Caenorhabditis elegans CELE_T24C12.3 – Carbohydrate kinase PfkB domain-containing protein

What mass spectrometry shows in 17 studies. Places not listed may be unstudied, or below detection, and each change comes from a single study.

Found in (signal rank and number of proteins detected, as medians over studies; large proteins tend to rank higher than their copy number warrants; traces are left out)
* intestine — rank 1100 of 2100 (1 study)
* whole body — rank 2000 of 4900 (4 studies, 1000 to 2800)
* whole organism — rank 2000 of 4500 (5 studies, 1900 to 3200)
* young adult — rank 2400 of 5200 (2 studies, 1700 to 3100)
* whole animal — rank 2300 of 4700 (4 studies, 1300 to 2800)
* dauer larva — rank 2100 of 3100 (1 study)

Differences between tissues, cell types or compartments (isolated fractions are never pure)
* Caenorhabditis elegans | gonad vs intestine, single-worm tissue | quantified only in intestine, 1 worm (n=6)
* Caenorhabditis elegans | gonad vs intestine, tissue pooled from five worms | quantified only in intestine, 5 worms (n=4)
* Caenorhabditis elegans | gonad vs intestine | quantified only in intestine (n=3)